# Cyclin-D1-binding protein 1 (CCNDBP1), Homo sapiens

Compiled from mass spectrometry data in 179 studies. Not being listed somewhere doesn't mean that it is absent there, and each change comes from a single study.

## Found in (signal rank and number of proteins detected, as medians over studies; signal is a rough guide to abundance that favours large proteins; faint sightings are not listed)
* reticulocytes  no. 320 of 1200 (1 study)
* Ewing sarcoma cells  no. 1300 of 7300 (1 study)
* bone marrow reticulocytes  no. 750 of 1700 (1 study)
* HT-29 cells  no. 2000 of 8300 (2 studies, 1200 to 2900)
* imBMEP-A cells  no. 1400 of 3500 (1 study)
* hTERT RPE-1 cells  no. 2600 of 7100 (3 studies, 1600 to 4700)
* blood  no. 1900 of 3400 (1 study)
* IMR-90 cells  no. 2800 of 7500 (1 study)
* hematopoietic stem cells  no. 1900 of 3500 (1 study)
* MNT-1 cells  no. 2000 of 3600 (1 study)
* skin organoid epidermis  no. 3000 of 7100 (1 study)
* SQ20B cells  no. 2000 of 3200 (1 study)
* neutrophils  no. 2500 of 5000 (1 study)
* THP-1 macrophages  no. 2600 of 4900 (3 studies, 1500 to 4500)
* HMC3 cells  no. 3400 of 8200 (1 study)
* meibomian gland carcinoma cells  no. 2300 of 3800 (1 study)
* OV81.2 cells  no. 3200 of 7200 (1 study)
* JSQ-3 cells  no. 2200 of 3300 (1 study)
* BT-474 cells  no. 2700 of 4800 (1 study)
* U2OS cells  no. 3700 of 8700 (3 studies, 3200 to 6200)
* T47D cells  no. 2800 of 4800 (1 study)
* vertebra  no. 3100 of 5700 (1 study)
* skeletal muscle myotubes  no. 2400 of 3600 (1 study)
* DU145 cells  no. 3400 of 6200 (2 studies, 2600 to 4200)
* dental pulp stem cells  no. 2800 of 4400 (1 study)
* THP-1 cells  no. 3300 of 5900 (1 study)
* BT-549 cells  no. 3000 of 4800 (1 study)
* skull  no. 3100 of 5100 (1 study)
* iPSC-derived cardiomyocytes  no. 3500 of 6000 (1 study)
* cultured cancer cells  no. 4100 of 8300 (1 study)
* PC-3 cells  no. 3900 of 7500 (3 studies, 3100 to 5800)
* BJ-5ta cells  no. 3700 of 6400 (1 study)
* T-REx-293 cells  no. 3800 of 7100 (2 studies, 3200 to 4500)
* HEK293T cells  no. 4200 of 8500 (5 studies, 3300 to 5600)
* HT-1080 cells  no. 3700 of 6400 (2 studies, 1400 to 6000)
* Panc 10.05 cells  no. 3400 of 5500 (1 study)
* KMS-34 cells  no. 3200 of 4700 (1 study)
* soleus muscle  no. 3500 of 5800 (1 study)
* placenta barrier model  no. 3900 of 7000 (1 study)
* glioblastoma cells  no. 4400 of 8700 (2 studies, 4300 to 4400)
* melanoma cells  no. 4100 of 7400 (1 study)
* Ramos cells  no. 3900 of 6800 (1 study)
* MDA-MB-231 cells  no. 3700 of 6200 (9 studies, middle half 1800 to 3900)
* K562 cells  no. 4000 of 7000 (10 studies, middle half 3200 to 4500)
* HEK293 cells  no. 4100 of 7400 (4 studies, 4100 to 6700)
* CD8+ CAR-T cells  no. 3800 of 6400 (1 study)
* HAP1 cells  no. 4300 of 7900 (4 studies, 3100 to 4600)
* NCI-H2030 cells  no. 3900 of 6500 (2 studies, 2700 to 5100)
* OECM-1 cells  no. 4000 of 6700 (1 study)
* KM12SM cells  no. 4000 of 6700 (1 study)
* A431 cells  no. 4400 of 8000 (2 studies, 3700 to 5000)
* cancer-associated fibroblasts  no. 3900 of 6400 (1 study)
* pelvis  no. 3700 of 5400 (1 study)
* U937 cells  no. 4300 of 7300 (1 study)
* OCI-Ly1 cells  no. 4500 of 7900 (1 study)
* HCT116 cells  no. 4000 of 6300 (6 studies, 3600 to 6100)
* MelJuSo cells  no. 4100 of 6700 (1 study)
* HMy2.C1R cells  no. 4500 of 7700 (1 study)
* SK-MEL-147 cells  no. 4500 of 8000 (1 study)
* LM2 cells  no. 4400 of 7400 (1 study)
* AML cells  no. 3800 of 5700 (1 study)
* MEL202 R625G-DEG cells  no. 4500 of 7900 (1 study)
* U251 cells  no. 4200 of 6600 (2 studies, 3700 to 4800)
* SK-MEL-2 cells  no. 4200 of 6600 (1 study)
* mesenchymal stem cells  no. 4400 of 6900 (2 studies, 3800 to 4900)
* lymphoma cell lines  no. 5000 of 9100 (1 study)
* hepatic stellate cells  no. 4200 of 6400 (1 study)
* 1321N1 cells  no. 5500 of 11000 (1 study)
* RKO cells  no. 4600 of 7400 (1 study)
* MM.1S cells  no. 4900 of 8300 (1 study)
* OPM-2 cells  no. 4900 of 8100 (1 study)
* NCI-H1975 cells  no. 4800 of 7900 (1 study)
* pericytes (Homo sapiens with Severe acute respiratory syndrome coronavirus 2)  no. 4400 of 6500 (1 study)
* pericytes (Homo sapiens with Human immunodeficiency virus 1 with Severe acute respiratory syndrome coronavirus 2)  no. 4400 of 6500 (1 study)
* EBC-1 cells  no. 4600 of 7100 (1 study)
* A549 cells  no. 4900 of 8000 (5 studies, 4200 to 5000)
* SW480 cells  no. 4800 of 7700 (2 studies, 4700 to 4800)
* SK-MEL-28 cells  no. 5700 of 11000 (1 study)
* SW620 cells  no. 4500 of 6800 (1 study)
* Jurkat cells  no. 5000 of 8300 (2 studies, 4700 to 5300)
* MCF7 and T47D cells  no. 4700 of 7400 (1 study)
* K029A cells  no. 4500 of 6600 (1 study)
* LX-2 cells  no. 4700 of 7300 (2 studies, 4400 to 5000)
* LPS141 cells  no. 4500 of 6600 (1 study)
* jejunal enteroids  no. 4600 of 6700 (1 study)
* embryoid bodies  no. 5500 of 9500 (1 study)
* liver sinusoidal endothelial cells  no. 4600 of 6800 (1 study)
* LNCaP cells  no. 5000 of 7700 (2 studies, 4300 to 5700)
* VCaP cells  no. 4800 of 7100 (1 study)
* PANC-1 cells  no. 5100 of 7800 (3 studies, 3900 to 5300)
* induced pluripotent stem cells  no. 5600 of 9600 (1 study)
* LS1034 cells  no. 5100 of 7900 (1 study)
* liver endothelial cells  no. 5300 of 8400 (1 study)
* 22Rv1 cells  no. 5000 of 7300 (1 study)
* SUM159PT cells  no. 5000 of 7200 (1 study)
* Flp-In 293 cells  no. 5300 of 7700 (1 study)
* Huh7 cells  no. 5900 of 9500 (2 studies, 4700 to 7100)
* blood outgrowth endothelial cells  no. 5500 of 8300 (1 study)
* kidney tubular epithelial cells  no. 5800 of 9200 (1 study)
* SEM cells  no. 5500 of 8100 (1 study)
* SNU-C5 cells  no. 5500 of 8000 (1 study)
* SNU-C5 cells (Homo sapiens with Escherichia coli)  no. 6000 of 9100 (1 study)
* SH-SY5Y cells  no. 6100 of 9400 (3 studies, 5100 to 6700)
* brain endothelial cells  no. 5900 of 8500 (1 study)
* A375 cells  no. 6300 of 9000 (1 study)
* MDA-MB-468 cells  no. 7400 of 11000 (1 study)

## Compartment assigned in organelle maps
* cytosol  U2OS cells, SGBS preadipocytes

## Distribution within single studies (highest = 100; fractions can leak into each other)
* autonomic ganglia cancer cell lines 100, kidney cancer cell lines 94, urinary tract cancer cells 73, haematopoietic and lymphoid cancer cell lines 71, down to soft tissue cancer cell lines 39
* T47D cells 100, HCC1143 cells 91, MDA-MB-157 cells 85, SUM149PT cells 85, down to HCC1419 cells 43
* HCC1937 cells 100, MDA-MB-231 cells 96, MDA-MB-453 cells 67, HCC1599 cells 49, down to SUM185PE cells 41
* SK-N-AS cells 100, CAL-33 cells 56, HEK293T cells 40, Jurkat cells 12
* HuH-1 cells 100, PLC/PRF/5 cells 60, Hep3B cells 46, SNU-387 cells 44, down to SNU-182 cells 15
* LPS141 cells 100, A431 cells 87, K562 cells 67, SK-MEL-2 cells 58, down to BLM cells 23
* HuH-1 cells 100, PLC/PRF/5 cells 60, Hep3B cells 46, SNU-387 cells 42, down to SNU-182 cells 14
* reticulocytes 100, bone marrow reticulocytes 32, red blood cells 7

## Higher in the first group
* dBET6-resistant vs parental, in human A1847 ovarian cancer cells: 1.7× (n=4)
* riboflavin-deficient vs 1 µM riboflavin medium, 144 h, in human A375 melanoma cells: 2.6× (n=5)
* adrenocortical tumour vs normal adrenal tissue, in adrenal gland tissue from children: 1.7× (n=32)
* EBV infection (2 days) vs uninfected, in primary B cells isolated from human peripheral blood and cultured: 1.7× (n=3)
* polychromatophilic stage vs late basophilic stage, in FACS-sorted erythroid cells from in vitro differentiation of human CD34+ hematopoietic stem and progenitor cells: 1.9× (n=4)
* orthochromatic stage vs polychromatophilic stage, in FACS-sorted erythroid cells from in vitro differentiation of human CD34+ hematopoietic stem and progenitor cells: 4.3× (n=4)
* neoplastic parenchyma vs histologically healthy acinar parenchyma, in microdissected parenchymal regions of pancreas from pancreatic ductal adenocarcinoma patients: 1.6× (n=9)
* BRG1 knockout after 8 months vs early time point, in human HCT116 colorectal cancer cells: 1.7× (n=2)
* KRAS G13D vs wild-type KRAS expression, in human HEK293 Flp-In T-REx cells with tetracycline-induced KRAS-APEX2 fusion: 1.6× (n=3)
* AOX expression in COX6B1 knockout vs COX6B1 knockout, in human HEK293 cells: 1.7× (n=3)
* MLN4924 (2 µM, 24 h) vs DMSO, in human HEK293T cells: 2.3× (n=3)
* chronic heat stress 39 °C for 1 day vs 37 °C, wild type, in human HEK293T cells: 2× (n=3)
* chronic heat stress 39 °C for 1 day vs 37 °C, Hsp90α knockout, in human HEK293T cells: 2.3× (n=3)
* chronic heat stress 39 °C for 4 days vs 37 °C, Hsp90α knockout, in human HEK293T cells: 4.2× (n=3)
* PLD3 knockout vs wild type, in human HMC3 microglia cells: 1.6× (n=3)
* elesclomol with CuCl2 vs vehicle (DMSO), in human HT-1080 fibrosarcoma cells: 1.5× (n=3)
* MERS-CoV infection (24 h) vs mock, in human Huh7 hepatoma cells: 1.5× (n=3)
* day 7 vs day 0 of differentiation, in human imBMEP-A immortalized bone marrow erythroid progenitor cells: 1.6× (n=8)
* Inflachromene (5 days) vs untreated, in proliferative early-passage human IMR90 lung fibroblasts: 2× (n=3)
* day 1 vs day 0 of neuronal differentiation, in H9 human embryonic stem cells differentiating into induced neurons by NGN2 induction: 2.3× (n=2)
* day 2 vs day 0 of neuronal differentiation, in H9 human embryonic stem cells differentiating into induced neurons by NGN2 induction: 2.5× (n=2)
* day 6 vs day 0 of neuronal differentiation, in H9 human embryonic stem cells differentiating into induced neurons by NGN2 induction: 1.6× (n=2)
* day 8 vs day 0 of neuronal differentiation, in H9 human embryonic stem cells differentiating into induced neurons by NGN2 induction: 2.2× (n=2); this study has 2 more such comparisons
* day 17 of differentiation vs day 0, in human induced pluripotent stem cells differentiated into keratinocytes in culture: 1.5× (n=5)
* LPS (24 h) vs unstimulated, in human iPSC-derived macrophages (KOLF2 line) differentiated in culture: 1.9× (n=3)
* day 7 of differentiation vs day 0 iPSCs, in human Ff-I01 iPSCs differentiated into hepatocyte-like cells in 2D culture: 2× (n=3)
* day 9 of differentiation vs day 0 iPSCs, in human Ff-I01 iPSCs differentiated into hepatocyte-like cells in 2D culture: 1.6× (n=3)
* apical-out suspension culture vs Matrigel culture, both in differentiation medium for 6 days, in human jejunal enteroids derived from adult stem cells: 1.8× (n=4)
* 10 nM R1881 vs ethanol vehicle, in human LNCaP cells grown in charcoal-stripped serum medium: 1.9× (n=3)
* long-term estrogen-deprived (LTED) vs parental, both serum-starved and unstimulated, in human MCF7 breast cancer cells: 1.5× (n=3)
* long-term estrogen-deprived (LTED) cells in their own estrogen-free medium vs parental cells in normal medium, in human MCF7 breast cancer cells: 2× (n=3)
* palbociclib (7 days) vs DMSO, in serum-containing medium, in human MDA-MB-231 breast cancer cells: 1.6× (n=2)
* palbociclib (7 days) vs DMSO, serum-free medium for the last 24 h, in human MDA-MB-231 breast cancer cells: 1.3× (n=3)
* BMH-21 (18 h) vs untreated, in human MDA-MB-231 breast cancer cells: 1.6× (n=5)
* 100 nM crenolanib vs DMSO control, in human MOLM-14 acute myeloid leukemia cells: 1.8× (n=3)
* crenolanib plus HPI-1 combination vs DMSO control, in human MOLM-14 acute myeloid leukemia cells: 1.5× (n=3)
* day 10 vs day 1 of differentiation, without IGF1, in primary human myotubes differentiated in culture from skeletal muscle myoblasts in serum-free medium: 2.7× (n=4)
* day 10 vs day 1 of differentiation, with IGF1, in primary human myotubes differentiated in culture from skeletal muscle myoblasts in serum-free medium: 1.9× (n=4)
* IFN-γ (48 h) vs no IFN-γ, both with negative control siRNA, in human NCI-H1944 lung adenocarcinoma cells: 1.3× (n=3)
* RMC-7977 (168 h) vs DMSO, in human PANC-1 pancreatic cancer cells: 2.4× (n=3)
* 5 uM brequinar (24 h) vs DMSO, in human PaTu-8988T pancreatic cancer cells: 1.7× (n=3)
* PC3 prostate cancer cells vs benign RWPE-1 cells, both in MEM, in human PC3 prostate cancer cells vs human RWPE-1 benign prostate epithelial cells: 1.8× (n=3)
* 12 h after enzymatic dissociation vs undissociated monolayer, in human induced pluripotent stem cell-derived retinal pigment epithelium monolayers: 1.6× (n=3)
* 48 h after enzymatic dissociation vs undissociated monolayer, in human induced pluripotent stem cell-derived retinal pigment epithelium monolayers: 1.3× (n=3)
* palbociclib alone (enlarged) vs palbociclib plus Torin1 for 6 days, in human RPE1 cells arrested in G1 with palbociclib: 1.7× (n=3)
* CTCF degradation by IAA (24 h) vs untreated, in human SEM B-cell acute lymphoblastic leukemia cells carrying an auxin-inducible degron on CTCF: 1.3× (n=3)
* CTCF degradation by IAA (48 h) vs untreated, in human SEM B-cell acute lymphoblastic leukemia cells carrying an auxin-inducible degron on CTCF: 1.5× (n=3)
* MPP8 knockout vs non-targeting control, in human SK-N-BE2 neuroblastoma cells expressing Cas9: 5.2× (n=3)
* MZ1-resistant vs parental, in human SUM159 breast cancer cells: 4.2× (n=4)
* tRNALeu(TAA) transfection vs no tRNA, both with 100 nM camptothecin, in human TOV-112D ovarian cancer cells treated with transfection reagent: 1.6× (n=3)
* DON vs untreated, in human U1 promonocytic cells latently infected with HIV-1: 1.9× (n=3)
* DON plus prostratin vs untreated, in human U1 promonocytic cells latently infected with HIV-1: 2× (n=3)
* TBXT-inhibiting DARPin D4 vs control DARPin E3_5, both with IGFBP3 knockout, in human UM-Chor1 chordoma cells expressing Cas9: 1.7× (n=3)

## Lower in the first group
* 6 Gy irradiation (48 h) vs untreated, in PBRM1 knockout cells, in human 1BR3-hTERT immortalized fibroblasts: 2.3× (n=2)
* 22Rv1 prostate cancer cells vs benign RWPE-1 cells, both in MEM, in human 22Rv1 prostate cancer cells vs human RWPE-1 benign prostate epithelial cells: 2.2× (n=3)
* gemcitabine (20 nM, 24 h) vs untreated, in human A375 melanoma cells: 1.6× (n=3)
* A. baumannii outer membrane vesicles (100 μg/ml, 3 h) vs PBS, in human A549 lung epithelial cells: 1.7× (n=5)
* influenza A virus infection (18 h) vs mock, in human A549 cells: 1.6× (n=3)
* osteogenic induction for 14 days vs growth medium (day 0), mock control cells, in human ASC/TERT1 adipose-derived mesenchymal stem cells carrying an empty vector: 2.5× (n=3)
* bone marrow (immature) reticulocytes vs circulating reticulocytes, in human bone marrow reticulocytes vs human circulating reticulocytes isolated from peripheral blood: 3.1× (n=4)
* DZNep vs vehicle, SARS-CoV infected, in primary normal human bronchial epithelial cells (NHBE) grown in culture: 1.7× (n=6)
* Torin vs DMSO, in cultured human cells (FamC set): 1.5× (n=4)
* embryoid body differentiation vs undifferentiated stem cells, in embryoid bodies differentiated from human H9 embryonic stem cells vs human H9 embryonic stem cells: 1.3× (n=3)
* HSV-1 infection 48 h vs 0 h, in human gingival fibroblasts cultured in vitro: 1.7× (n=3)
* HSV-1 infection 72 h vs 0 h, in human gingival fibroblasts cultured in vitro: 1.6× (n=3)
* CB039 (24 h) vs DMSO, in human HCT-116 colon cancer cells: 1.7× (n=4)
* BI03058451 (1 µM, 24 h) vs DMSO, in human HEK293 cells: 2.1× (n=3)
* cycloheximide (100 µg/ml, 24 h) vs DMSO, in human HEK293 cells: 1.8× (n=3)
* CC-885 (1 µM, 24 h) vs DMSO, in human HEK293 cells: 1.8× (n=3)
* Torin2 (24 h) vs DMSO, in human HMC3 microglial cells: 2.5× (n=3)
* miR-940 overexpression vs control pre-miR transfection, in human HT-1080 fibrosarcoma cells: 1.6× (n=4)
* iPSC 201B7 vs parental dermal fibroblasts, in human induced pluripotent stem cells 201B7 vs human dermal fibroblasts HDF1388 in culture: 4.8× (n=3)
* activation for 18 h vs unstimulated, in human Jurkat T cells: 1.6× (n=3)
* compound T (48 h) vs DMSO, in human LNCaP cells: 1.5× (n=3)
* E14 (1 µM, 18 h) vs DMSO, in human MM.1S multiple myeloma cells: 3.8× (n=4)
* ALKAL2 with lorlatinib vs ALKAL2 alone, 24 h, in human NB1 neuroblastoma cells: 2.2× (n=2)
* erythrocytes vs circulating reticulocytes, in human erythrocytes isolated from peripheral blood vs human circulating reticulocytes isolated from peripheral blood: 15× (n=4)
* day 3 vs day 0 of neuronal induction, 2D culture, in human ReNcell neural stem cells differentiated into neurons: 1.9× (n=2)
* day 8 vs day 0 of neuronal induction, 2D culture, in human ReNcell neural stem cells differentiated into neurons: 1.6× (n=2)
* day 18 vs day 0 of neuronal induction, 2D culture, in human ReNcell neural stem cells differentiated into neurons: 1.4× (n=2)
* KSFM vs MEM culture medium in RWPE-1 cells, in human RWPE-1 benign prostate epithelial cells: 2.9× (n=3)
* heterozygous USP7 knockout vs wild type, undifferentiated, in human SH-SY5Y neuroblastoma cells: 6.5× (n=3)
* differentiation for 10 days vs undifferentiated, wild type, in human SH-SY5Y neuroblastoma cells: 1.7× (n=3)
* MVA infection (12 h) vs mock-infected (12 h), in PMA-differentiated human THP-1 macrophages: 2.2× (n=2)
* MVA infection with cytosine arabinoside (12 h) vs mock-infected (12 h), in PMA-differentiated human THP-1 macrophages: 1.9× (n=2)
* heat-inactivated MVA (12 h) vs mock-infected (12 h), in PMA-differentiated human THP-1 macrophages: 1.9× (n=2)

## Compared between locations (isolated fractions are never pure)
* nucleus vs cytosol, resting cells, in Homo sapiens CD4+ T cells: 3.8× lower (n=3)
* membrane/organelle fraction vs cytosol, resting cells, in Homo sapiens CD4+ T cells: 2.2× lower (n=3)
* hiPS cells vs HEK293 cells, both carrying inducible KRAB-dCas9, in Homo sapiens: quantified only in HEK293 (n=3)